## gmps GMP synthase (glutamine-hydrolyzing), Xenopus tropicalis [A0A6I8QXB3]

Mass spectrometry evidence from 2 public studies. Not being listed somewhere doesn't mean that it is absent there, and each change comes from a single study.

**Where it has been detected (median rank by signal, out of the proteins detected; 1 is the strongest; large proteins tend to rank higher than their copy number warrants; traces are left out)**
- embryo: #580 of 1900 (1 study)
- toe tip: #980 of 2300 (1 study)
- toe tip with claw: #1000 of 2100 (1 study)
- back skin: #1300 of 2100 (1 study)